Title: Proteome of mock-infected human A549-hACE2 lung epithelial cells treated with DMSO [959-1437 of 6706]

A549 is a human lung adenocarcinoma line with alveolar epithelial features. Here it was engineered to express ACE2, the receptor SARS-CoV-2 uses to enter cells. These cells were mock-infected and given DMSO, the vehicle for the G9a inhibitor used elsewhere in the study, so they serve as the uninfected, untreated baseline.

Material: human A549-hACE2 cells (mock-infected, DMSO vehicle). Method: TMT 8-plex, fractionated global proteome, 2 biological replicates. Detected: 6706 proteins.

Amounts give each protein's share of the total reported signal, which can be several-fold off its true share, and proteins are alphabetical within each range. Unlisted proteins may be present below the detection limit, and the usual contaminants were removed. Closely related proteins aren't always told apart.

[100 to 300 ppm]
symbol,description
A0A1W2PNV4,Actin-related protein 2/3 complex subunit 1A
ABCC2,ATP-binding cassette sub-family C member 2
ABCD3,ATP-binding cassette sub-family D member 3
ABCF1,ATP-binding cassette sub-family F member 1
ABCF2,ATP-binding cassette sub-family F member 2
ACADM,"Medium-chain specific acyl-CoA dehydrogenase, mitochondrial"
ACADSB,"Short/branched chain specific acyl-CoA dehydrogenase, mitochondrial"
ACBD3,Golgi resident protein GCP60
ACBD5,Acyl-CoA-binding domain-containing protein 5
ACOT9,"Acyl-coenzyme A thioesterase 9, mitochondrial"
ACTR2,Actin-related protein 2
ADAM10,Disintegrin and metalloproteinase domain-containing protein 10
ADAM9,Disintegrin and metalloproteinase domain-containing protein 9
ADK,Adenosine kinase
AFG2A,ATPase family gene 2 protein homolog A
AGPS,"Alkyldihydroxyacetonephosphate synthase, peroxisomal"
AGR2,Anterior gradient protein 2 homolog
AGRN,Agrin
AHCYL1,S-adenosylhomocysteine hydrolase-like protein 1
AIMP2,Aminoacyl tRNA synthase complex-interacting multifunctional protein 2
AKAP9,A-kinase anchor protein 9
AKR1A1,Aldo-keto reductase family 1 member A1
ALDH16A1,Aldehyde dehydrogenase family 16 member A1
ALYREF,THO complex subunit 4
ANLN,Anillin
AP1B1,AP-1 complex subunit beta-1
AP1M1,AP-1 complex subunit mu-1
APP,Amyloid-beta precursor protein
APRT,Adenine phosphoribosyltransferase
ARHGAP1,Rho GTPase-activating protein 1
ARHGDIA,Rho GDP-dissociation inhibitor 1
ARID1A,AT-rich interactive domain-containing protein 1A
ARPC5,Actin-related protein 2/3 complex subunit 5
ASCC3,Activating signal cointegrator 1 complex subunit 3
ATAD3A,ATPase family AAA domain-containing protein 3A
ATP13A1,Endoplasmic reticulum transmembrane helix translocase
ATP5F1C,"ATP synthase F(1) complex subunit gamma, mitochondrial"
ATP5PB,"ATP synthase peripheral stalk subunit b, mitochondrial"
ATP5PD,"ATP synthase peripheral stalk subunit d, mitochondrial"
ATP6V1B2,"V-type proton ATPase subunit B, brain isoform"
B4DLN1,Mitochondrial dicarboxylate carrier
BAG2,BAG family molecular chaperone regulator 2
BAG6,Large proline-rich protein BAG6
BAIAP2L1,BAR/IMD domain-containing adapter protein 2-like 1
BCAM,Basal cell adhesion molecule
BCCIP,BRCA2 and CDKN1A-interacting protein
BOP1,Ribosome biogenesis protein BOP1
BRIX1,Ribosome biogenesis protein BRX1 homolog
BTF3,Transcription factor BTF3
BZW2,eIF5-mimic protein 1
CAPZA2,F-actin-capping protein subunit alpha-2
CARMIL1,F-actin-uncapping protein LRRC16A
CAT,Catalase
CBX3,Chromobox protein homolog 3
CBX5,Chromobox protein homolog 5
CCAR1,Cell division cycle and apoptosis regulator protein 1
CCDC6,Coiled-coil domain-containing protein 6
CD44,CD44 antigen
CD55,Complement decay-accelerating factor
CDC37,Hsp90 co-chaperone Cdc37
CDC42,Cell division control protein 42 homolog
CDC5L,Cell division cycle 5-like protein
CDC73,Parafibromin
CDH1,Cadherin-1
CDK11B/CDK11A,Cyclin-dependent kinase 11B
CDK5RAP3,CDK5 regulatory subunit-associated protein 3
CEBPZ,CCAAT/enhancer-binding protein zeta
CELF1,CUGBP Elav-like family member 1
CFL2,Cofilin-2
CHAMP1,Chromosome alignment-maintaining phosphoprotein 1
CHCHD3,MICOS complex subunit MIC19
CHMP4B,Charged multivesicular body protein 4b
CIAPIN1,Anamorsin
CIP2A,Protein CIP2A
CLASP2,CLIP-associating protein 1
CLIC4,Chloride intracellular channel protein 4
CLINT1,Clathrin interactor 1
CMAS,N-acylneuraminate cytidylyltransferase
CNN2,Calponin-2
CNP,"2',3'-cyclic-nucleotide 3'-phosphodiesterase"
COLGALT1,Procollagen galactosyltransferase 1
COMT,Catechol O-methyltransferase
COPS2,COP9 signalosome complex subunit 2
COPS4,COP9 signalosome complex subunit 4
CORO1B,Coronin-1B
COTL1,Coactosin-like protein
COX6B1,Cytochrome c oxidase subunit 6B1
CPD,Carboxypeptidase D
CPLX2,Complexin-2
CPSF1,Cleavage and polyadenylation specificity factor subunit 1
CPSF2,Cleavage and polyadenylation specificity factor subunit 2
CRK,Adapter molecule crk
CSRP1,Cysteine and glycine-rich protein 1
CTPS1,CTP synthase 1
CUL2,Cullin-2
CUL5,Cullin-5
CUX1,Homeobox protein cut-like 1
CYCS,Cytochrome c
CYRIB,CYFIP-related Rac1 interactor B
DAPK1,Death-associated protein kinase 1
DBN1,Drebrin
DCTN4,Dynactin subunit 4
DDAH2,Putative hydrolase DDAH2
DDOST,Dolichyl-diphosphooligosaccharide--protein glycosyltransferase 48 kDa subunit
DDX24,ATP-dependent RNA helicase DDX24
DDX41,Probable ATP-dependent RNA helicase DDX41
DDX54,ATP-dependent RNA helicase DDX54
DEK,Protein DEK
DHX36,ATP-dependent DNA/RNA helicase DHX36
DIDO1,Death-inducer obliterator 1
DIS3,Exosome complex exonuclease RRP44
DNAAF5,Dynein axonemal assembly factor 5
DNAJB11,DnaJ homolog subfamily B member 11
DNAJC9,DnaJ homolog subfamily C member 9
DOCK7,Dedicator of cytokinesis protein 7
DYNC1I2,Cytoplasmic dynein 1 intermediate chain 2
DYNC1LI2,Cytoplasmic dynein 1 light intermediate chain 2
DYNLL1,"Dynein light chain 1, cytoplasmic"
EBNA1BP2,Probable rRNA-processing protein EBP2
ECI1,"Enoyl-CoA delta isomerase 1, mitochondrial"
EDC4,Enhancer of mRNA-decapping protein 4
EEF1A2,Elongation factor 1-alpha 2
EIF2AK2,"Interferon-induced, double-stranded RNA-activated protein kinase"
EIF3F,Eukaryotic translation initiation factor 3 subunit F
EIF3G,Eukaryotic translation initiation factor 3 subunit G
EIF3H,Eukaryotic translation initiation factor 3 subunit H
EIF4G3,Eukaryotic translation initiation factor 4 gamma 3
EIF4H,Eukaryotic translation initiation factor 4H
ELAVL1,ELAV-like protein 1
ELOB,Elongin-B
ELOC,Elongin-C
EMC1,ER membrane protein complex subunit 1
ENAH,Protein enabled homolog
ENO2,Gamma-enolase
EPS15L1,Epidermal growth factor receptor substrate 15-like 1
EPS8L2,Epidermal growth factor receptor kinase substrate 8-like protein 2
ERCC6L,DNA excision repair protein ERCC-6-like
ERH,Enhancer of rudimentary homolog
ERO1A,ERO1-like protein alpha
ERP29,Endoplasmic reticulum resident protein 29
ESD,S-formylglutathione hydrolase
ESF1,ESF1 homolog
ESYT2,Extended synaptotagmin-2
FAF2,FAS-associated factor 2
FAHD1,"Oxaloacetate tautomerase FAHD1, mitochondrial"
FAM120A,Constitutive coactivator of PPAR-gamma-like protein 1
FANCI,Fanconi anemia group I protein
FARSA,Phenylalanine--tRNA ligase alpha subunit
FBL,rRNA 2'-O-methyltransferase fibrillarin
FDFT1,Squalene synthase
FDPS,Farnesyl pyrophosphate synthase
FDXR,"NADPH:adrenodoxin oxidoreductase, mitochondrial"
FKBP10,Peptidyl-prolyl cis-trans isomerase FKBP10
FKBP3,Peptidyl-prolyl cis-trans isomerase FKBP3
FKBP9,Peptidyl-prolyl cis-trans isomerase FKBP9
FUBP3,Far upstream element-binding protein 3
FXR1,RNA-binding protein FXR1
GAK,Cyclin-G-associated kinase
GALNT7,N-acetylgalactosaminyltransferase 7
GBA1,Lysosomal acid glucosylceramidase
GCLM,Glutamate--cysteine ligase regulatory subunit
GET3,ATPase GET3
GLS,"Glutaminase kidney isoform, mitochondrial"
GMDS,"GDP-mannose 4,6 dehydratase"
GNAS,Guanine nucleotide-binding protein G(s) subunit alpha isoforms short
GNB2,Guanine nucleotide-binding protein G(I)/G(S)/G(T) subunit beta-2
GNL3,Guanine nucleotide-binding protein-like 3
GSN,Gelsolin
GTF3C1,General transcription factor 3C polypeptide 1
H0YHG0,DnaJ homolog subfamily C member 14
H1-10,Histone H1.10
H2AZ2/H2AZ1,Histone H2A.V
HEATR5A,HEAT repeat-containing protein 5A
HERC4,Probable E3 ubiquitin-protein ligase HERC4
HEXB,Beta-hexosaminidase subunit beta
HGD,"Homogentisate 1,2-dioxygenase"
HGS,Hepatocyte growth factor-regulated tyrosine kinase substrate
HIBADH,"3-hydroxyisobutyrate dehydrogenase, mitochondrial"
HIP1,Huntingtin-interacting protein 1
HLTF,Helicase-like transcription factor
HM13,Signal peptide peptidase
HMGB3,High mobility group protein B3
HNRNPDL,Heterogeneous nuclear ribonucleoprotein D-like
HNRNPH2,Heterogeneous nuclear ribonucleoprotein H2
HOOK3,Protein Hook homolog 3
HSD17B11,Estradiol 17-beta-dehydrogenase 11
HSD17B12,Very-long-chain 3-oxoacyl-CoA reductase
HSDL2,Hydroxysteroid dehydrogenase-like protein 2
HSPE1-MOB4,"10 kDa heat shock protein, mitochondrial"
HTATIP2,Protein HTATIP2
IDH2,"Isocitrate dehydrogenase [NADP], mitochondrial"
IDI1,Isopentenyl-diphosphate Delta-isomerase 1
IGF1R,Insulin-like growth factor 1 receptor
IK,Protein Red
IKBIP,Inhibitor of nuclear factor kappa-B kinase-interacting protein
IL18,Interleukin-18
IQGAP3,Ras GTPase-activating-like protein IQGAP3
IREB2,Iron-responsive element-binding protein 2
IST1,IST1 homolog
ITGB4,Integrin beta-4
ITPA,Inosine triphosphate pyrophosphatase
KHDRBS1,"KH domain-containing, RNA-binding, signal transduction-associated protein 1"
KIF11,Kinesin-like protein KIF11
KIF13B,Kinesin-like protein KIF13B
KIF14,Kinesin-like protein KIF14
KIF21A,Kinesin-like protein KIF21A
KIF2A,Kinesin-like protein KIF2A
KPNA2,Importin subunit alpha-1
KPNA6,Importin subunit alpha-7
LAS1L,Ribosomal biogenesis protein LAS1L
LMAN1,Protein ERGIC-53
LMAN2,Vesicular integral-membrane protein VIP36
LMCD1,LIM and cysteine-rich domains protein 1
LNPEP,Leucyl-cystinyl aminopeptidase
LPP,Lipoma-preferred partner
LRPAP1,Alpha-2-macroglobulin receptor-associated protein
LSS,Lanosterol synthase
LTN1,E3 ubiquitin-protein ligase listerin
LUC7L3,Luc7-like protein 3
LUZP1,Leucine zipper protein 1
MANF,Mesencephalic astrocyte-derived neurotrophic factor
MAPK1,Mitogen-activated protein kinase 1
MCCC2,"Methylcrotonoyl-CoA carboxylase beta chain, mitochondrial"
ME2,"NAD-dependent malic enzyme, mitochondrial"
MESD,LRP chaperone MESD
METAP2,Methionine aminopeptidase 2
MICU1,"Calcium uptake protein 1, mitochondrial"
MIF,Macrophage migration inhibitory factor
MLEC,Malectin
MON2,Protein MON2 homolog
MOV10,Helicase MOV-10
MRPL11,Large ribosomal subunit protein uL11m
MRPL37,Large ribosomal subunit protein mL37
MRPS22,Small ribosomal subunit protein mS22
MRTO4,mRNA turnover protein 4 homolog
MSH3,DNA mismatch repair protein Msh3
MSI2,RNA-binding protein Musashi homolog 2
MTA2,Metastasis-associated protein MTA2
MTCL1,Microtubule cross-linking factor 1
MTHFD1L,"Monofunctional C1-tetrahydrofolate synthase, mitochondrial"
MTOR,Serine/threonine-protein kinase mTOR
MTPN,Myotrophin
MYEF2,Myelin expression factor 2
MYO6,Unconventional myosin-VI
NAA25,"N-alpha-acetyltransferase 25, NatB auxiliary subunit"
NAA50,N-alpha-acetyltransferase 50
NANS,N-acetylneuraminate-9-phosphate synthase
NAP1L4,Nucleosome assembly protein 1-like 4
NBN,Nibrin
NCAPG,Condensin complex subunit 3
NCBP1,Nuclear cap-binding protein subunit 1
NCEH1,Neutral cholesterol ester hydrolase 1
NDUFA10,"NADH dehydrogenase [ubiquinone] 1 alpha subcomplex subunit 10, mitochondrial"
NDUFS2,"NADH dehydrogenase [ubiquinone] iron-sulfur protein 2, mitochondrial"
NDUFS3,"NADH dehydrogenase [ubiquinone] iron-sulfur protein 3, mitochondrial"
NDUFV1,"NADH dehydrogenase [ubiquinone] flavoprotein 1, mitochondrial"
NEMF,Ribosome quality control complex subunit NEMF
NKRF,NF-kappa-B-repressing factor
NMT1,Glycylpeptide N-tetradecanoyltransferase 1
NOC2L,Nucleolar complex protein 2 homolog
NOLC1,Nucleolar and coiled-body phosphoprotein 1
NR3C1,Glucocorticoid receptor
NUCB1,Nucleobindin-1
NUCB2,Nucleobindin-2
NUDCD1,NudC domain-containing protein 1
NUDT21,Cleavage and polyadenylation specificity factor subunit 5
NUDT5,ADP-sugar pyrophosphatase
NUP107,Nuclear pore complex protein Nup107
NUP50,Nuclear pore complex protein Nup50
NUP85,Nuclear pore complex protein Nup85
NUP88,Nuclear pore complex protein Nup88
NUTF2,Nuclear transport factor 2
OAT,"Ornithine aminotransferase, mitochondrial"
OGA,Protein O-GlcNAcase
OGT,UDP-N-acetylglucosamine--peptide N-acetylglucosaminyltransferase 110 kDa subunit
OPTN,Optineurin
P4HA1,Prolyl 4-hydroxylase subunit alpha-1
PABPC4,Polyadenylate-binding protein 4
PACSIN2,Protein kinase C and casein kinase substrate in neurons protein 2
PAFAH1B1,Platelet-activating factor acetylhydrolase IB subunit beta
PAIP1,Polyadenylate-binding protein-interacting protein 1
PAK2,Serine/threonine-protein kinase PAK 2
PALLD,Palladin
PAPOLA,Poly(A) polymerase alpha
PAPSS2,Bifunctional 3'-phosphoadenosine 5'-phosphosulfate synthase 2
PARN,Poly(A)-specific ribonuclease PARN
PARVA,Alpha-parvin
PCBP2,Poly(rC) binding protein 2
PDCD6,Programmed cell death protein 6
PDE3A,"cGMP-inhibited 3',5'-cyclic phosphodiesterase 3A"
PDHX,"Pyruvate dehydrogenase protein X component, mitochondrial"
PDLIM7,PDZ and LIM domain protein 7
PDXDC1,Pyridoxal-dependent decarboxylase domain-containing protein 1
PEBP1,Phosphatidylethanolamine-binding protein 1
PFDN2,Prefoldin subunit 2
PFDN5,Prefoldin subunit 5
PGAM5,"Serine/threonine-protein phosphatase PGAM5, mitochondrial"
PGLS,6-phosphogluconolactonase
PGM2,Phosphopentomutase
PGM3,Phosphoacetylglucosamine mutase
PGRMC1,Membrane-associated progesterone receptor component 1
PICALM,Phosphatidylinositol-binding clathrin assembly protein
PIK3C2A,Phosphatidylinositol 4-phosphate 3-kinase C2 domain-containing subunit alpha
PIR,Pirin
PMM2,Phosphomannomutase 2
POFUT1,GDP-fucose protein O-fucosyltransferase 1
POLA1,DNA polymerase alpha catalytic subunit
POLD1,DNA polymerase delta catalytic subunit
POLR1A,DNA-directed RNA polymerase I subunit RPA1
POLRMT,"DNA-directed RNA polymerase, mitochondrial"
PON2,Serum paraoxonase/arylesterase 2
PPP6R3,Serine/threonine-protein phosphatase 6 regulatory subunit 3
PRDX4,Peroxiredoxin-4
PRKAR1A,cAMP-dependent protein kinase type I-alpha regulatory subunit
PRP4K,Serine/threonine-protein kinase PRP4 homolog
PRPF3,U4/U6 small nuclear ribonucleoprotein Prp3
PRPS1,Ribose-phosphate pyrophosphokinase 1
PRPSAP2,Phosphoribosyl pyrophosphate synthase-associated protein 2
PSMA2,Proteasome subunit alpha type-2
PSMA3,Proteasome subunit alpha type-3
PSMB1,Proteasome subunit beta type-1
PSMB3,Proteasome subunit beta type-3
PSMB5,Proteasome subunit beta type-5
PSMB6,Proteasome subunit beta type-6
PSMD14,26S proteasome non-ATPase regulatory subunit 14
PSMD7,26S proteasome non-ATPase regulatory subunit 7
PSMD8,26S proteasome non-ATPase regulatory subunit 8
PSME3,Proteasome activator complex subunit 3
PSME4,Proteasome activator complex subunit 4
PTCD3,Small ribosomal subunit protein mS39
PTMA,Prothymosin alpha
PTPN1,Tyrosine-protein phosphatase non-receptor type 1
PTPN11,Tyrosine-protein phosphatase non-receptor type 11
PTPRF,Receptor-type tyrosine-protein phosphatase F
PUM3,Pumilio homolog 3
RAB14,Ras-related protein Rab-14
RAB1B,Ras-related protein Rab-1B
RAB3GAP1,Rab3 GTPase-activating protein catalytic subunit
RAD23B,UV excision repair protein RAD23 homolog B
RANBP1,Ran-specific GTPase-activating protein
RBBP4,Histone-binding protein RBBP4
RBM4,RNA-binding protein 4
RBM47,RNA-binding protein 47
RCC1,Regulator of chromosome condensation
RDH10,Retinol dehydrogenase 10
RFC5,Replication factor C subunit 5
RHOA,Transforming protein RhoA
RHPN2,Rhophilin-2
RIF1,Telomere-associated protein RIF1
RNF20,E3 ubiquitin-protein ligase BRE1A
RNF40,E3 ubiquitin-protein ligase BRE1B
RO60,RNA-binding protein RO60
RPL14,Large ribosomal subunit protein eL14
RPL18,Large ribosomal subunit protein eL18
RPL18A,Large ribosomal subunit protein eL20
RPL21,Large ribosomal subunit protein eL21
RPL23A,Large ribosomal subunit protein uL23
RPL24,Large ribosomal subunit protein eL24
RPL26,Large ribosomal subunit protein uL24
RPL32,Large ribosomal subunit protein eL32
RPL34,Large ribosomal subunit protein eL34
RPL36A,Large ribosomal subunit protein eL42
RPS14,Small ribosomal subunit protein uS11
RPS15A,40S ribosomal protein S15a
RPS16,Small ribosomal subunit protein uS9
RPS17,Small ribosomal subunit protein eS17
RPS25,Small ribosomal subunit protein eS25
RPS5,Small ribosomal subunit protein uS7
RRP1B,Ribosomal RNA processing protein 1 homolog B
S100A10,Protein S100-A10
S100A11,Protein S100-A11
S100A4,Protein S100-A4
SACM1L,Phosphatidylinositol-3-phosphatase SAC1
SAR1A,Small COPII coat GTPase SAR1A
SARS2,"Serine--tRNA ligase, mitochondrial"
SART1,U4/U6.U5 tri-snRNP-associated protein 1
SCARB1,Scavenger receptor class B member 1
SCD,Stearoyl-CoA desaturase
SCFD1,Sec1 family domain-containing protein 1
SCRN1,Secernin-1
SEC16A,Protein transport protein sec16
SEC63,Translocation protein SEC63 homolog
SELENBP1,Methanethiol oxidase
SEPTIN11,Septin-11
SERPINB1,Leukocyte elastase inhibitor
SERPINB9,Serpin B9
SETD3,Actin-histidine N-methyltransferase
SFXN1,Sideroflexin-1
SGPL1,Sphingosine-1-phosphate lyase 1
SHMT1,"Serine hydroxymethyltransferase, cytosolic"
SKIC2,Superkiller complex protein 2
SLC1A5,Neutral amino acid transporter B(0)
SLC25A6,ADP/ATP translocase 3
SLC7A5,Large neutral amino acids transporter small subunit 1
SLTM,SAFB-like transcription modulator
SNRPA,U1 small nuclear ribonucleoprotein A
SNRPA1,U2 small nuclear ribonucleoprotein A'
SNRPD2,Small nuclear ribonucleoprotein Sm D2
SNW1,SNW domain-containing protein 1
SNX2,Sorting nexin-2
SNX5,Sorting nexin-5
SNX6,Sorting nexin-6
SOD1,Superoxide dismutase [Cu-Zn]
SPECC1,Cytospin-B
SPR,Sepiapterin reductase
SQSTM1,Sequestosome-1
SRI,Sorcin
SRP9,Signal recognition particle 9 kDa protein
SRPRA,Signal recognition particle receptor subunit alpha
SRRM1,Serine/arginine repetitive matrix protein 1
SRSF2,Serine/arginine-rich splicing factor 2
SRSF3,Serine/arginine-rich splicing factor 3
SRSF7,Serine/arginine-rich splicing factor 7
SRSF9,Serine/arginine-rich splicing factor 9
STAG2,Cohesin subunit SA-2
STK3,Serine/threonine-protein kinase 3
STMN1,Stathmin
STOM,Stomatin
STOML2,"Stomatin-like protein 2, mitochondrial"
STT3B,Dolichyl-diphosphooligosaccharide--protein glycosyltransferase subunit STT3B
SUCLA2,"Succinate--CoA ligase [ADP-forming] subunit beta, mitochondrial"
SUCLG1,"Succinate--CoA ligase [ADP/GDP-forming] subunit alpha, mitochondrial"
SUSD2,Sushi domain-containing protein 2
SYAP1,Synapse-associated protein 1
SYMPK,Symplekin
TASOR,Protein TASOR
TBCA,Tubulin-specific chaperone A
TBCB,Tubulin-folding cofactor B
TBCD,Tubulin-specific chaperone D
TBL2,Transducin beta-like protein 2
TES,Testin
TFG,Protein TFG
THSD4,Thrombospondin type-1 domain-containing protein 4
THUMPD3,tRNA (guanine(6)-N(2))-methyltransferase THUMP3
TM9SF3,Transmembrane 9 superfamily member 3
TMEM214,Transmembrane protein 214
TNPO3,Transportin-3
TOMM40,Mitochondrial import receptor subunit TOM40 homolog
TOR1AIP1,Torsin-1A-interacting protein 1
TP53I3,Quinone oxidoreductase PIG3
TPD52L2,Tumor protein D54
TPM1,Tropomyosin 1
TPT1,Translationally-controlled tumor protein
TRA2B,Transformer-2 protein homolog beta
TRIP13,Pachytene checkpoint protein 2 homolog
TRMT10C,tRNA methyltransferase 10 homolog C
TRMT1L,tRNA (guanine(27)-N(2))-dimethyltransferase
TRRAP,Transformation/transcription domain-associated protein
TSN,Translin
TSNAX,Translin-associated protein X
TXLNA,Alpha-taxilin
U2AF2,Splicing factor U2AF 65 kDa subunit
U2SURP,U2 snRNP-associated SURP motif-containing protein
UBE2L3/UBE2L5,Ubiquitin-conjugating enzyme E2 L3
UBE2N/UBE2NL,Ubiquitin-conjugating enzyme E2 N
UBE3C,Ubiquitin-protein ligase E3C
UCHL5,Ubiquitin carboxyl-terminal hydrolase isozyme L5
UMPS,Uridine 5'-monophosphate synthase
UQCRFS1,"Cytochrome b-c1 complex subunit Rieske, mitochondrial"
USP15,Ubiquitin carboxyl-terminal hydrolase 15
USP8,Ubiquitin carboxyl-terminal hydrolase 8
UTP14A,U3 small nucleolar RNA-associated protein 14 homolog A
VAPB,Vesicle-associated membrane protein-associated protein B/C
VASP,Vasodilator-stimulated phosphoprotein
VPS26A,Vacuolar protein sorting-associated protein 26A
VPS4A,Vacuolar protein sorting-associated protein 4A
WASHC4,WASH complex subunit 4
WDHD1,WD repeat and HMG-box DNA-binding protein 1
WDR11,WD repeat-containing protein 11
WDR12,Ribosome biogenesis protein WDR12
XPNPEP1,Xaa-Pro aminopeptidase 1
XPO5,Exportin-5
XPOT,Exportin-T
YTHDC2,3'-5' RNA helicase YTHDC2
YWHAB,14-3-3 protein beta/alpha
ZC3H15,Zinc finger CCCH domain-containing protein 15
ZMPSTE24,CAAX prenyl protease 1 homolog
ZW10,Centromere/kinetochore protein zw10 homolog
ZZEF1,Zinc finger ZZ-type and EF-hand domain-containing protein 1